## SAMM50 – SAMM50 sorting and assembly machinery component, Macaca fascicularis

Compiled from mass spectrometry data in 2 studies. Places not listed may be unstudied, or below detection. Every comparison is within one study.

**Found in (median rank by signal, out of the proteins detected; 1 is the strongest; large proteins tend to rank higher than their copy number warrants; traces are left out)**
- cerebral cortex [#880 of 5300 (1 study)]
- spinal cord [#1300 of 5200 (1 study)]

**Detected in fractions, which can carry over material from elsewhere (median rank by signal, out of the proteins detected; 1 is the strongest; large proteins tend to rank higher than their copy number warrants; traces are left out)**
- cerebral cortex, synaptosomes [#1100 of 7900 (1 study)]